# Homo sapiens Mucin-3A (MUC3A)

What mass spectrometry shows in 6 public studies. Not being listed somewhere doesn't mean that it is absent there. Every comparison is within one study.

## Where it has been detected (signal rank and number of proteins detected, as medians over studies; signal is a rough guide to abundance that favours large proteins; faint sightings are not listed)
* colon organoids	#730 of 7400 (1 study)
* feces	#290 of 610 (1 study)
* intestinal organoid monolayers (Homo sapiens with microbial community)	#1800 of 6300 (1 study)

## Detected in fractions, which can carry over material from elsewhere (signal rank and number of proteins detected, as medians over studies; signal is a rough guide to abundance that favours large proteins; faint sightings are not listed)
* amniotic fluid, extracellular vesicles	#710 of 4100 (2 studies, 450 to 980)

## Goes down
* squamous cell carcinoma vs adenocarcinoma — early-stage non-small cell lung cancer tumours — 2.5× (n=32)
* large cell carcinoma vs adenocarcinoma — early-stage non-small cell lung cancer tumours — 2.6× (n=22)